Immunoglobulin heavy variable 5-17 (Ighv5-17), Mus musculus

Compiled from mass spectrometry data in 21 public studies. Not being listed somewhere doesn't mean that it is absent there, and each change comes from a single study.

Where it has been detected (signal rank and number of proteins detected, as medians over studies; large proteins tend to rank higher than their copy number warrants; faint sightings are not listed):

blood plasma  #170 of 960 (5 studies, 140 to 330)
blood plasma (Mus musculus with Candida albicans)  #220 of 450 (1 study)
bloodstream-form parasites (Trypanosoma brucei brucei with Mus musculus)  #1200 of 5300 (1 study)
cecal submucosal edema  #1400 of 2100 (1 study)
heart  #2400 of 4400 (3 studies, 2000 to 3100)
intestine  #4000 of 8000 (1 study)
intestinal epithelial cells  #4200 of 7300 (1 study)
lung  #4900 of 7900 (1 study)
thoracic aorta  #5100 of 7900 (1 study)
liver  #5300 of 8000 (4 studies, 4700 to 5500)
testis  #5800 of 9600 (2 studies, 4800 to 6800)

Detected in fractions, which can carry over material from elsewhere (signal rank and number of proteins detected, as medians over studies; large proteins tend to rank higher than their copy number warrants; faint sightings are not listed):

blood serum, depleted of abundant proteins  #140 of 570 (1 study)

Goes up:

blood plasma of C57BL/6 (Black) mice; 12 days after Trypanosoma brucei brucei infection vs before infection, in control Black mice: 3.2× (n=3)
blood plasma of haptoglobin-knockout mice; 12 days after Trypanosoma brucei brucei infection vs before infection, in haptoglobin-knockout mice: 4.7× (n=3)
spleen of C57BL/6J mice; 4 weeks vs 1 week of age: 1.9× (n=10)
superior mesenteric artery of 14-week-old mice; smooth muscle-specific LRP1 knockout vs wild type: quantified only in LRP1 knockout (n=4)

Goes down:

blood plasma of C57BL/6 (Black) mice; 5 days after Trypanosoma brucei brucei infection vs before infection, in control Black mice: 2.8× (n=4)
kidney of C57BL/6J mice; 4 weeks vs 1 week of age: 3.6× (n=10)
livers of adult female mice after 24 h fasting; hepatocyte Tsc1 knockout vs wild type: 1.5× (n=4)
livers of adult female mice after 24 h fasting; hepatocyte Tsc1 knockout with RagA GTP vs wild type: 1.3× (n=4)

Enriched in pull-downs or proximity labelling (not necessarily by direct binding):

chromatin immunoprecipitates from formaldehyde-crosslinked lung of C57BL/6N mice; BMAL1 pull-down vs IgG control, ZT7: quantified only in BMAL1 ZT7 (n=3)